Candida albicans MAS2 (Alpha-MPP) [A0A1D8PN84]

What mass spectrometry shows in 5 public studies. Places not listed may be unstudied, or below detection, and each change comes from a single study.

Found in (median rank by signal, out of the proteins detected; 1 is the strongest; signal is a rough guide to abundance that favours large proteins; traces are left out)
cultured cells | #1300 of 3600 (3 studies, 720 to 1400)
bone marrow-derived macrophages (Mus musculus with Candida albicans) | #4300 of 9300 (1 study)

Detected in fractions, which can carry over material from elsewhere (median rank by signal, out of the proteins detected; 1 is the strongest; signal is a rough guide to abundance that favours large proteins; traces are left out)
cultured cells, mitochondria | #340 of 2000 (1 study)